HOM2 Aspartate-semialdehyde dehydrogenase in Candida albicans

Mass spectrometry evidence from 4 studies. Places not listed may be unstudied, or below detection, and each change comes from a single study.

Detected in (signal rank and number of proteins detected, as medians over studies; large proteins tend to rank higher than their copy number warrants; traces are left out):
cultured cells  no. 270 of 3600 (3 studies, 150 to 530)
bone marrow-derived macrophages (Mus musculus with Candida albicans)  no. 1600 of 9300 (1 study)

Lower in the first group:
Candida albicans SC5314 cells | Spider medium vs YNB minimal medium | 2.1x (n=4)